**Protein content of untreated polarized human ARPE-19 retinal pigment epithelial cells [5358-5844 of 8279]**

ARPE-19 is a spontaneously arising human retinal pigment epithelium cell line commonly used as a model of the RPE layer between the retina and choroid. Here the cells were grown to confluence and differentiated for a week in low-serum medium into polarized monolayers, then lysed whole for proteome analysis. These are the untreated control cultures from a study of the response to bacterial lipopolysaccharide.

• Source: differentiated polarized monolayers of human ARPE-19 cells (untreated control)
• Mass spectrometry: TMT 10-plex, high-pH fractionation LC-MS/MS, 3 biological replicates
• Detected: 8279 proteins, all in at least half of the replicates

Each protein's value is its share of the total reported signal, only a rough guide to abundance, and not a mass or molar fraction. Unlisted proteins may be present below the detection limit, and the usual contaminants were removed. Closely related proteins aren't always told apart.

{"symbol": "AKTIP", "share (ppm)": 20}
{"symbol": "MAZ", "share (ppm)": 20}
{"symbol": "CHAF1B", "share (ppm)": 20}
{"symbol": "TK1", "share (ppm)": 20}
{"symbol": "TUBGCP5", "share (ppm)": 20}
{"symbol": "BAP1", "share (ppm)": 20}
{"symbol": "RAB31", "share (ppm)": 20}
{"symbol": "CAMKK2", "share (ppm)": 20}
{"symbol": "ABCC3", "share (ppm)": 20}
{"symbol": "LBH", "share (ppm)": 20}
{"symbol": "PTBP3", "share (ppm)": 20}
{"symbol": "TRPT1", "share (ppm)": 20}
{"symbol": "SDC1", "share (ppm)": 20}
{"symbol": "RHOF", "share (ppm)": 20}
{"symbol": "LYRM7", "share (ppm)": 20}
{"symbol": "FBXO28", "share (ppm)": 20}
{"symbol": "POMK", "share (ppm)": 20}
{"symbol": "TUBGCP6", "share (ppm)": 20}
{"symbol": "HDHD2", "share (ppm)": 20}
{"symbol": "CCDC51", "share (ppm)": 20}
{"symbol": "CIR1", "share (ppm)": 20}
{"symbol": "SDE2", "share (ppm)": 20}
{"symbol": "RPP40", "share (ppm)": 20}
{"symbol": "FAM83H", "share (ppm)": 20}
{"symbol": "RPAP2", "share (ppm)": 20}
{"symbol": "BLTP3A", "share (ppm)": 20}
{"symbol": "DCAKD", "share (ppm)": 20}
{"symbol": "PNMA1", "share (ppm)": 20}
{"symbol": "SAR1B", "share (ppm)": 20}
{"symbol": "CCDC71L", "share (ppm)": 20}
{"symbol": "CHAF1A", "share (ppm)": 20}
{"symbol": "TERF2", "share (ppm)": 20}
{"symbol": "CAV2", "share (ppm)": 20}
{"symbol": "ITM2C", "share (ppm)": 20}
{"symbol": "SNF8", "share (ppm)": 20}
{"symbol": "ATF1", "share (ppm)": 20}
{"symbol": "BHLHE40", "share (ppm)": 20}
{"symbol": "SLC35E1", "share (ppm)": 20}
{"symbol": "TOMM20", "share (ppm)": 20}
{"symbol": "PSG4", "share (ppm)": 20}
{"symbol": "INTS5", "share (ppm)": 20}
{"symbol": "ZYG11B", "share (ppm)": 20}
{"symbol": "AKAP10", "share (ppm)": 20}
{"symbol": "PARS2", "share (ppm)": 20}
{"symbol": "SMYD5", "share (ppm)": 20}
{"symbol": "PLXNB3", "share (ppm)": 20}
{"symbol": "ELL", "share (ppm)": 20}
{"symbol": "DHX33", "share (ppm)": 20}
{"symbol": "ZHX1", "share (ppm)": 20}
{"symbol": "XPR1", "share (ppm)": 20}
{"symbol": "TMEM63A", "share (ppm)": 20}
{"symbol": "NR2F6", "share (ppm)": 20}
{"symbol": "SUOX", "share (ppm)": 20}
{"symbol": "KDM6A", "share (ppm)": 20}
{"symbol": "SLC25A40", "share (ppm)": 20}
{"symbol": "GTPBP2", "share (ppm)": 20}
{"symbol": "TSSC4", "share (ppm)": 20}
{"symbol": "TCF7L2", "share (ppm)": 20}
{"symbol": "RIMOC1", "share (ppm)": 20}
{"symbol": "UTP23", "share (ppm)": 20}
{"symbol": "SMG5", "share (ppm)": 20}
{"symbol": "SLC23A2", "share (ppm)": 20}
{"symbol": "OPA3", "share (ppm)": 20}
{"symbol": "VIMP", "share (ppm)": 20}
{"symbol": "TMEM94", "share (ppm)": 20}
{"symbol": "MRPS14", "share (ppm)": 20}
{"symbol": "ADISSP", "share (ppm)": 20}
{"symbol": "TCEAL1", "share (ppm)": 20}
{"symbol": "LMTK2", "share (ppm)": 20}
{"symbol": "SLX9", "share (ppm)": 20}
{"symbol": "SENP2", "share (ppm)": 20}
{"symbol": "NDUFAF3", "share (ppm)": 20}
{"symbol": "B3GALT6", "share (ppm)": 20}
{"symbol": "IRF9", "share (ppm)": 20}
{"symbol": "MTMR14", "share (ppm)": 20}
{"symbol": "ARFIP2", "share (ppm)": 20}
{"symbol": "ZCCHC9", "share (ppm)": 20}
{"symbol": "SLC26A6", "share (ppm)": 20}
{"symbol": "H2AX", "share (ppm)": 20}
{"symbol": "GPR107", "share (ppm)": 20}
{"symbol": "ZKSCAN8", "share (ppm)": 20}
{"symbol": "MSTO1", "share (ppm)": 20}
{"symbol": "DCAF5", "share (ppm)": 20}
{"symbol": "ERO1B", "share (ppm)": 20}
{"symbol": "ZMYND11", "share (ppm)": 20}
{"symbol": "NAA30", "share (ppm)": 20}
{"symbol": "MSRB2", "share (ppm)": 20}
{"symbol": "MAN1A1", "share (ppm)": 20}
{"symbol": "CTDSP1", "share (ppm)": 19}
{"symbol": "FTSJ1", "share (ppm)": 19}
{"symbol": "ARHGAP23", "share (ppm)": 19}
{"symbol": "SLC7A6", "share (ppm)": 19}
{"symbol": "ISOC2", "share (ppm)": 19}
{"symbol": "CYB5A", "share (ppm)": 19}
{"symbol": "YJU2", "share (ppm)": 19}
{"symbol": "CRIP2", "share (ppm)": 19}
{"symbol": "MITF", "share (ppm)": 19}
{"symbol": "CDKN2B", "share (ppm)": 19}
{"symbol": "SMG7", "share (ppm)": 19}
{"symbol": "DCAF11", "share (ppm)": 19}
{"symbol": "MRPL35", "share (ppm)": 19}
{"symbol": "GRAMD1A", "share (ppm)": 19}
{"symbol": "SPDL1", "share (ppm)": 19}
{"symbol": "PSTPIP2", "share (ppm)": 19}
{"symbol": "RNF170", "share (ppm)": 19}
{"symbol": "TMUB2", "share (ppm)": 19}
{"symbol": "COASY", "share (ppm)": 19}
{"symbol": "ZNHIT6", "share (ppm)": 19}
{"symbol": "SREBF2", "share (ppm)": 19}
{"symbol": "BAMBI", "share (ppm)": 19}
{"symbol": "REPS2", "share (ppm)": 19}
{"symbol": "DGAT1", "share (ppm)": 19}
{"symbol": "CLP1", "share (ppm)": 19}
{"symbol": "SDHC", "share (ppm)": 19}
{"symbol": "USP3", "share (ppm)": 19}
{"symbol": "GSDMD", "share (ppm)": 19}
{"symbol": "MRPS11", "share (ppm)": 19}
{"symbol": "MPP1", "share (ppm)": 19}
{"symbol": "AMFR", "share (ppm)": 19}
{"symbol": "TTC9C", "share (ppm)": 19}
{"symbol": "KAT14", "share (ppm)": 19}
{"symbol": "GTPBP6", "share (ppm)": 19}
{"symbol": "ABHD11", "share (ppm)": 19}
{"symbol": "SDSL", "share (ppm)": 19}
{"symbol": "RHOJ", "share (ppm)": 19}
{"symbol": "GTF2H3", "share (ppm)": 19}
{"symbol": "SLC25A51", "share (ppm)": 19}
{"symbol": "NUBPL", "share (ppm)": 19}
{"symbol": "RABL2A", "share (ppm)": 19}
{"symbol": "MRPL10", "share (ppm)": 19}
{"symbol": "TTF1", "share (ppm)": 19}
{"symbol": "CERS6", "share (ppm)": 19}
{"symbol": "EZH2", "share (ppm)": 19}
{"symbol": "SEPHS2", "share (ppm)": 19}
{"symbol": "PRKAG2", "share (ppm)": 19}
{"symbol": "C2CD2L", "share (ppm)": 19}
{"symbol": "MRPL18", "share (ppm)": 19}
{"symbol": "DENND4A", "share (ppm)": 19}
{"symbol": "CNNM4", "share (ppm)": 19}
{"symbol": "GON4L", "share (ppm)": 19}
{"symbol": "METTL5", "share (ppm)": 19}
{"symbol": "MKRN1", "share (ppm)": 19}
{"symbol": "GHDC", "share (ppm)": 19}
{"symbol": "SCAPER", "share (ppm)": 19}
{"symbol": "KCT2", "share (ppm)": 19}
{"symbol": "PLEKHF2", "share (ppm)": 19}
{"symbol": "MLST8", "share (ppm)": 19}
{"symbol": "PSPH", "share (ppm)": 19}
{"symbol": "DPM3", "share (ppm)": 19}
{"symbol": "PNPLA2", "share (ppm)": 19}
{"symbol": "JUNB", "share (ppm)": 19}
{"symbol": "ACTR6", "share (ppm)": 19}
{"symbol": "SGCB", "share (ppm)": 19}
{"symbol": "GMEB2", "share (ppm)": 19}
{"symbol": "REPIN1", "share (ppm)": 19}
{"symbol": "MED20", "share (ppm)": 19}
{"symbol": "RPP14", "share (ppm)": 19}
{"symbol": "OSBPL5", "share (ppm)": 19}
{"symbol": "EFCAB14", "share (ppm)": 19}
{"symbol": "CHM", "share (ppm)": 19}
{"symbol": "MRPL21", "share (ppm)": 19}
{"symbol": "TK2", "share (ppm)": 19}
{"symbol": "HGH1", "share (ppm)": 19}
{"symbol": "CISD1", "share (ppm)": 19}
{"symbol": "OSGEP", "share (ppm)": 19}
{"symbol": "FPGT", "share (ppm)": 19}
{"symbol": "TRAF6", "share (ppm)": 18}
{"symbol": "LYRM1", "share (ppm)": 18}
{"symbol": "GEMIN2", "share (ppm)": 18}
{"symbol": "CBR4", "share (ppm)": 18}
{"symbol": "COA1", "share (ppm)": 18}
{"symbol": "FMC1", "share (ppm)": 18}
{"symbol": "ZNF143", "share (ppm)": 18}
{"symbol": "OSTM1", "share (ppm)": 18}
{"symbol": "C19orf47", "share (ppm)": 18}
{"symbol": "TUBGCP4", "share (ppm)": 18}
{"symbol": "INO80", "share (ppm)": 18}
{"symbol": "FBXO2", "share (ppm)": 18}
{"symbol": "MT1L", "share (ppm)": 18}
{"symbol": "CA12", "share (ppm)": 18}
{"symbol": "MMADHC", "share (ppm)": 18}
{"symbol": "KCTD18", "share (ppm)": 18}
{"symbol": "GNG5", "share (ppm)": 18}
{"symbol": "MCC", "share (ppm)": 18}
{"symbol": "PEX6", "share (ppm)": 18}
{"symbol": "TAPBP", "share (ppm)": 18}
{"symbol": "PMF1", "share (ppm)": 18}
{"symbol": "ISG20L2", "share (ppm)": 18}
{"symbol": "UNG", "share (ppm)": 18}
{"symbol": "TNFRSF1A", "share (ppm)": 18}
{"symbol": "UHRF1", "share (ppm)": 18}
{"symbol": "HDHD3", "share (ppm)": 18}
{"symbol": "KIF7", "share (ppm)": 18}
{"symbol": "NCK2", "share (ppm)": 18}
{"symbol": "TMEM39B", "share (ppm)": 18}
{"symbol": "GLCE", "share (ppm)": 18}
{"symbol": "PATJ", "share (ppm)": 18}
{"symbol": "SREK1IP1", "share (ppm)": 18}
{"symbol": "TMEM65", "share (ppm)": 18}
{"symbol": "GET4", "share (ppm)": 18}
{"symbol": "CLTCL1", "share (ppm)": 18}
{"symbol": "L2HGDH", "share (ppm)": 18}
{"symbol": "RNF123", "share (ppm)": 18}
{"symbol": "APLP1", "share (ppm)": 18}
{"symbol": "MED28", "share (ppm)": 18}
{"symbol": "SENP1", "share (ppm)": 18}
{"symbol": "FBXO3", "share (ppm)": 18}
{"symbol": "EIF1AD", "share (ppm)": 18}
{"symbol": "NFYB", "share (ppm)": 18}
{"symbol": "PTPN21", "share (ppm)": 18}
{"symbol": "TRMU", "share (ppm)": 18}
{"symbol": "PTP4A2", "share (ppm)": 18}
{"symbol": "AGO3", "share (ppm)": 18}
{"symbol": "IRF3", "share (ppm)": 18}
{"symbol": "NUDT3", "share (ppm)": 18}
{"symbol": "DNASE1L1", "share (ppm)": 18}
{"symbol": "USP28", "share (ppm)": 18}
{"symbol": "SSU72", "share (ppm)": 18}
{"symbol": "C2orf49", "share (ppm)": 18}
{"symbol": "SPOUT1", "share (ppm)": 18}
{"symbol": "SYTL4", "share (ppm)": 18}
{"symbol": "UVRAG", "share (ppm)": 18}
{"symbol": "CKAP2", "share (ppm)": 18}
{"symbol": "CWF19L2", "share (ppm)": 18}
{"symbol": "SERF2", "share (ppm)": 18}
{"symbol": "RAB29", "share (ppm)": 18}
{"symbol": "HERC1", "share (ppm)": 18}
{"symbol": "NDUFB11", "share (ppm)": 18}
{"symbol": "CNN1", "share (ppm)": 18}
{"symbol": "TOR3A", "share (ppm)": 18}
{"symbol": "H2AC21", "share (ppm)": 18}
{"symbol": "ARSD", "share (ppm)": 18}
{"symbol": "CERS4", "share (ppm)": 18}
{"symbol": "SPPL2B", "share (ppm)": 18}
{"symbol": "BLOC1S3", "share (ppm)": 18}
{"symbol": "NUP42", "share (ppm)": 18}
{"symbol": "SLC44A5", "share (ppm)": 18}
{"symbol": "GIGYF1", "share (ppm)": 18}
{"symbol": "TRO", "share (ppm)": 18}
{"symbol": "HIKESHI", "share (ppm)": 18}
{"symbol": "WBP2", "share (ppm)": 18}
{"symbol": "SP140L", "share (ppm)": 18}
{"symbol": "RIPK2", "share (ppm)": 18}
{"symbol": "HDDC2", "share (ppm)": 18}
{"symbol": "FADS3", "share (ppm)": 18}
{"symbol": "NFATC1", "share (ppm)": 18}
{"symbol": "EPHX4", "share (ppm)": 18}
{"symbol": "MFSD6", "share (ppm)": 18}
{"symbol": "DSN1", "share (ppm)": 18}
{"symbol": "MAP3K4", "share (ppm)": 18}
{"symbol": "TRIM41", "share (ppm)": 18}
{"symbol": "ANKRD44", "share (ppm)": 18}
{"symbol": "FYN", "share (ppm)": 18}
{"symbol": "TMEM102", "share (ppm)": 18}
{"symbol": "ENDOG", "share (ppm)": 18}
{"symbol": "R3HCC1", "share (ppm)": 18}
{"symbol": "DYNC2I1", "share (ppm)": 18}
{"symbol": "TFCP2", "share (ppm)": 18}
{"symbol": "RABEPK", "share (ppm)": 18}
{"symbol": "STAP2", "share (ppm)": 18}
{"symbol": "BET1", "share (ppm)": 18}
{"symbol": "CLYBL", "share (ppm)": 18}
{"symbol": "SAMD9", "share (ppm)": 18}
{"symbol": "DHRS13", "share (ppm)": 18}
{"symbol": "PIP4P1", "share (ppm)": 18}
{"symbol": "OSTC", "share (ppm)": 18}
{"symbol": "EXOSC4", "share (ppm)": 17}
{"symbol": "EXOSC1", "share (ppm)": 17}
{"symbol": "GRK2", "share (ppm)": 17}
{"symbol": "MST1R", "share (ppm)": 17}
{"symbol": "RMND5A", "share (ppm)": 17}
{"symbol": "URGCP", "share (ppm)": 17}
{"symbol": "TUSC3", "share (ppm)": 17}
{"symbol": "ENTPD4", "share (ppm)": 17}
{"symbol": "RNF25", "share (ppm)": 17}
{"symbol": "DDHD2", "share (ppm)": 17}
{"symbol": "MRPL50", "share (ppm)": 17}
{"symbol": "FKRP", "share (ppm)": 17}
{"symbol": "TOMM40L", "share (ppm)": 17}
{"symbol": "MMP2", "share (ppm)": 17}
{"symbol": "FZD1", "share (ppm)": 17}
{"symbol": "NAALADL2", "share (ppm)": 17}
{"symbol": "LPCAT3", "share (ppm)": 17}
{"symbol": "MOB3A", "share (ppm)": 17}
{"symbol": "PPIP5K2", "share (ppm)": 17}
{"symbol": "ETS1", "share (ppm)": 17}
{"symbol": "HMGCR", "share (ppm)": 17}
{"symbol": "COPZ2", "share (ppm)": 17}
{"symbol": "TRIM27", "share (ppm)": 17}
{"symbol": "NXT1", "share (ppm)": 17}
{"symbol": "AMMECR1L", "share (ppm)": 17}
{"symbol": "TRIM58", "share (ppm)": 17}
{"symbol": "AP3M2", "share (ppm)": 17}
{"symbol": "PPP4R3B", "share (ppm)": 17}
{"symbol": "ROGDI", "share (ppm)": 17}
{"symbol": "TVP23C", "share (ppm)": 17}
{"symbol": "SLC2A6", "share (ppm)": 17}
{"symbol": "PHYKPL", "share (ppm)": 17}
{"symbol": "CLK3", "share (ppm)": 17}
{"symbol": "MTHFSD", "share (ppm)": 17}
{"symbol": "TNIP1", "share (ppm)": 17}
{"symbol": "KLHL20", "share (ppm)": 17}
{"symbol": "GPR89B", "share (ppm)": 17}
{"symbol": "RPL22L1", "share (ppm)": 17}
{"symbol": "ARHGAP22", "share (ppm)": 17}
{"symbol": "MRPL32", "share (ppm)": 17}
{"symbol": "GNPDA2", "share (ppm)": 17}
{"symbol": "TTC14", "share (ppm)": 17}
{"symbol": "RBIS", "share (ppm)": 17}
{"symbol": "UNC13D", "share (ppm)": 17}
{"symbol": "DNPH1", "share (ppm)": 17}
{"symbol": "CAPRIN2", "share (ppm)": 17}
{"symbol": "PHF21A", "share (ppm)": 17}
{"symbol": "GRAMD4", "share (ppm)": 17}
{"symbol": "RBMX2", "share (ppm)": 17}
{"symbol": "NRBF2", "share (ppm)": 17}
{"symbol": "SNX13", "share (ppm)": 17}
{"symbol": "SHCBP1", "share (ppm)": 17}
{"symbol": "TYW1", "share (ppm)": 17}
{"symbol": "TCTN3", "share (ppm)": 17}
{"symbol": "IFT70A", "share (ppm)": 17}
{"symbol": "DENND1A", "share (ppm)": 17}
{"symbol": "RGMB", "share (ppm)": 17}
{"symbol": "H2AC7", "share (ppm)": 17}
{"symbol": "ORMDL2", "share (ppm)": 17}
{"symbol": "GON7", "share (ppm)": 17}
{"symbol": "FHIP1B", "share (ppm)": 17}
{"symbol": "NOB1", "share (ppm)": 17}
{"symbol": "CCSER2", "share (ppm)": 17}
{"symbol": "NQO2", "share (ppm)": 17}
{"symbol": "ZBTB47", "share (ppm)": 17}
{"symbol": "PHF1", "share (ppm)": 17}
{"symbol": "SURF2", "share (ppm)": 17}
{"symbol": "ATP8B2", "share (ppm)": 17}
{"symbol": "MB21D2", "share (ppm)": 17}
{"symbol": "GMPR", "share (ppm)": 17}
{"symbol": "CAMK2B", "share (ppm)": 17}
{"symbol": "SH2B1", "share (ppm)": 17}
{"symbol": "ZMIZ1", "share (ppm)": 17}
{"symbol": "BOD1", "share (ppm)": 17}
{"symbol": "LATS1", "share (ppm)": 17}
{"symbol": "RFT1", "share (ppm)": 17}
{"symbol": "SLC9A6", "share (ppm)": 17}
{"symbol": "TMEM67", "share (ppm)": 17}
{"symbol": "WEE1", "share (ppm)": 17}
{"symbol": "PGGT1B", "share (ppm)": 17}
{"symbol": "TAB2", "share (ppm)": 17}
{"symbol": "SRA1", "share (ppm)": 17}
{"symbol": "UBL3", "share (ppm)": 17}
{"symbol": "TAF5L", "share (ppm)": 17}
{"symbol": "ZZZ3", "share (ppm)": 17}
{"symbol": "TTC39C", "share (ppm)": 17}
{"symbol": "PLAT", "share (ppm)": 17}
{"symbol": "ATG5", "share (ppm)": 17}
{"symbol": "MAML2", "share (ppm)": 17}
{"symbol": "C12orf43", "share (ppm)": 17}
{"symbol": "KIF2C", "share (ppm)": 17}
{"symbol": "SPIRE1", "share (ppm)": 17}
{"symbol": "TACC3", "share (ppm)": 17}
{"symbol": "MEA1", "share (ppm)": 17}
{"symbol": "TBC1D1", "share (ppm)": 17}
{"symbol": "SNX15", "share (ppm)": 17}
{"symbol": "CLEC16A", "share (ppm)": 17}
{"symbol": "PDXP", "share (ppm)": 17}
{"symbol": "UBE2E2", "share (ppm)": 17}
{"symbol": "STARD3", "share (ppm)": 17}
{"symbol": "GPRIN1", "share (ppm)": 16}
{"symbol": "PINX1", "share (ppm)": 16}
{"symbol": "RERE", "share (ppm)": 16}
{"symbol": "BRF1", "share (ppm)": 16}
{"symbol": "CARD6", "share (ppm)": 16}
{"symbol": "TRABD", "share (ppm)": 16}
{"symbol": "MYH14", "share (ppm)": 16}
{"symbol": "TXNRD3", "share (ppm)": 16}
{"symbol": "SMIM20", "share (ppm)": 16}
{"symbol": "SCO2", "share (ppm)": 16}
{"symbol": "MRPL27", "share (ppm)": 16}
{"symbol": "TEFM", "share (ppm)": 16}
{"symbol": "MRPS18B", "share (ppm)": 16}
{"symbol": "CERS1", "share (ppm)": 16}
{"symbol": "SVIP", "share (ppm)": 16}
{"symbol": "TTC5", "share (ppm)": 16}
{"symbol": "AAMDC", "share (ppm)": 16}
{"symbol": "ZNF8", "share (ppm)": 16}
{"symbol": "AVL9", "share (ppm)": 16}
{"symbol": "PRDM2", "share (ppm)": 16}
{"symbol": "MOCS2", "share (ppm)": 16}
{"symbol": "COX20", "share (ppm)": 16}
{"symbol": "MKKS", "share (ppm)": 16}
{"symbol": "PDSS2", "share (ppm)": 16}
{"symbol": "GPN1", "share (ppm)": 16}
{"symbol": "ARID4A", "share (ppm)": 16}
{"symbol": "GFER", "share (ppm)": 16}
{"symbol": "ABHD2", "share (ppm)": 16}
{"symbol": "SAAL1", "share (ppm)": 16}
{"symbol": "CCDC102A", "share (ppm)": 16}
{"symbol": "HMGXB4", "share (ppm)": 16}
{"symbol": "IRAK4", "share (ppm)": 16}
{"symbol": "HDDC3", "share (ppm)": 16}
{"symbol": "FEM1B", "share (ppm)": 16}
{"symbol": "VWA5A", "share (ppm)": 16}
{"symbol": "GRK6", "share (ppm)": 16}
{"symbol": "NDUFA11", "share (ppm)": 16}
{"symbol": "LARGE1", "share (ppm)": 16}
{"symbol": "MTNAP1", "share (ppm)": 16}
{"symbol": "UGCG", "share (ppm)": 16}
{"symbol": "TMEM68", "share (ppm)": 16}
{"symbol": "TMEM97", "share (ppm)": 16}
{"symbol": "C14orf119", "share (ppm)": 16}
{"symbol": "MDGA1", "share (ppm)": 16}
{"symbol": "SGSM3", "share (ppm)": 16}
{"symbol": "ATG13", "share (ppm)": 16}
{"symbol": "SIDT2", "share (ppm)": 16}
{"symbol": "ABT1", "share (ppm)": 16}
{"symbol": "CMC2", "share (ppm)": 16}
{"symbol": "PRIM2", "share (ppm)": 16}
{"symbol": "ARHGAP32", "share (ppm)": 16}
{"symbol": "UBAC1", "share (ppm)": 16}
{"symbol": "PRKCZ", "share (ppm)": 16}
{"symbol": "BBS7", "share (ppm)": 16}
{"symbol": "FAM32A", "share (ppm)": 16}
{"symbol": "SLC1A4", "share (ppm)": 16}
{"symbol": "HIRIP3", "share (ppm)": 16}
{"symbol": "CACUL1", "share (ppm)": 16}
{"symbol": "SNX24", "share (ppm)": 16}
{"symbol": "DESI2", "share (ppm)": 16}
{"symbol": "FAM98C", "share (ppm)": 16}
{"symbol": "TGFBR1", "share (ppm)": 16}
{"symbol": "SH3RF1", "share (ppm)": 16}
{"symbol": "TRAF3", "share (ppm)": 16}
{"symbol": "POLR2L", "share (ppm)": 16}
{"symbol": "WASF1", "share (ppm)": 16}
{"symbol": "PIGU", "share (ppm)": 16}
{"symbol": "SHARPIN", "share (ppm)": 16}
{"symbol": "NOL3", "share (ppm)": 16}
{"symbol": "MRPL20", "share (ppm)": 16}
{"symbol": "PNKD", "share (ppm)": 16}
{"symbol": "PYROXD1", "share (ppm)": 16}
{"symbol": "HMCES", "share (ppm)": 16}
{"symbol": "SLC30A6", "share (ppm)": 16}
{"symbol": "BACE2", "share (ppm)": 16}
{"symbol": "RUSC2", "share (ppm)": 16}
{"symbol": "BOK", "share (ppm)": 16}
{"symbol": "PRR14", "share (ppm)": 16}
{"symbol": "DIPK1A", "share (ppm)": 16}
{"symbol": "ANAPC10", "share (ppm)": 16}
{"symbol": "P4HA3", "share (ppm)": 16}
{"symbol": "SCRN2", "share (ppm)": 16}
{"symbol": "MTSS2", "share (ppm)": 16}
{"symbol": "COQ6", "share (ppm)": 16}
{"symbol": "MAST2", "share (ppm)": 16}
{"symbol": "CYSTM1", "share (ppm)": 16}
{"symbol": "HERPUD1", "share (ppm)": 16}
{"symbol": "PARL", "share (ppm)": 16}
{"symbol": "PRR36", "share (ppm)": 16}
{"symbol": "PMM1", "share (ppm)": 16}
{"symbol": "EI24", "share (ppm)": 16}
{"symbol": "RAB11A", "share (ppm)": 16}
{"symbol": "HEATR6", "share (ppm)": 16}
{"symbol": "PLD2", "share (ppm)": 16}
{"symbol": "ELP6", "share (ppm)": 16}
{"symbol": "PHKA2", "share (ppm)": 16}
{"symbol": "MAX", "share (ppm)": 16}
{"symbol": "RETREG2", "share (ppm)": 16}
{"symbol": "ADO", "share (ppm)": 16}
{"symbol": "C6orf120", "share (ppm)": 16}
{"symbol": "EXTL3", "share (ppm)": 16}
{"symbol": "GSTT2", "share (ppm)": 16}
{"symbol": "ELL2", "share (ppm)": 15}
{"symbol": "RPS6KC1", "share (ppm)": 15}
{"symbol": "TRAPPC5", "share (ppm)": 15}
{"symbol": "DYNLT3", "share (ppm)": 15}
{"symbol": "ALG13", "share (ppm)": 15}
{"symbol": "TMEM49", "share (ppm)": 15}
{"symbol": "CUEDC2", "share (ppm)": 15}
{"symbol": "RGN", "share (ppm)": 15}
{"symbol": "GTF2A2", "share (ppm)": 15}
{"symbol": "COMMD1", "share (ppm)": 15}
{"symbol": "CCDC174", "share (ppm)": 15}
{"symbol": "DERL1", "share (ppm)": 15}
{"symbol": "SP110", "share (ppm)": 15}
{"symbol": "CLCN6", "share (ppm)": 15}
{"symbol": "ELOVL1", "share (ppm)": 15}
{"symbol": "NCKAP5L", "share (ppm)": 15}
{"symbol": "OVCA2", "share (ppm)": 15}
{"symbol": "POLR2J3", "share (ppm)": 15}
{"symbol": "NPM3", "share (ppm)": 15}